## CKAP2 – Cytoskeleton-associated protein 2 in Bos taurus

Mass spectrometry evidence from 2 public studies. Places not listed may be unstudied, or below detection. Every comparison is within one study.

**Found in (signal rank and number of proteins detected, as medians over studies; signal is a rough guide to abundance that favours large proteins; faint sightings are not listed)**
MDBK cells (Bos taurus with Caprine alphaherpesvirus 1) | rank 2100 of 3100 (1 study)
MDBK cells | rank 2100 of 3100 (1 study)

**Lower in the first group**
conventional differentiation medium vs undifferentiated myoblasts in myoblast medium — primary bovine myoblast lines derived from skeletal muscle and expanded in culture — 2.9x (n=2)